Mus musculus Fam83e Protein FAM83E

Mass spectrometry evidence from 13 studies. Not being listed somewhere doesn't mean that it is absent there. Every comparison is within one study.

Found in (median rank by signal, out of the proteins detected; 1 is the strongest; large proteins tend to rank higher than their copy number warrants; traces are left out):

- intestinal crypts; rank 480 of 4100 (1 study)
- colon epithelium (Mus musculus with Citrobacter rodentium); rank 1700 of 6300 (1 study)
- proximal colon; rank 1800 of 5900 (1 study)
- distal colon; rank 1800 of 6000 (1 study)
- colon epithelial cells; rank 2000 of 6800 (3 studies, 2000 to 2400)
- intestinal epithelial cells; rank 2300 of 7300 (1 study)
- small intestine epithelium; rank 2100 of 4900 (1 study)
- ileum; rank 2500 of 6100 (1 study)
- colon; rank 3900 of 8800 (3 studies, 3000 to 5500)
- large intestine; rank 3700 of 7300 (1 study)

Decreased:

- EpCAM+ colonic epithelial cells sorted from distal colon of C57BL/6 mice | wild-type C. rodentium-attached cells (6 dpi) vs uninfected | 1.9x (n=3)
- EpCAM+ colonic epithelial cells sorted from distal colon of C57BL/6 mice | CRM12 C. rodentium-attached cells (6 dpi) vs uninfected | 1.6x (n=3)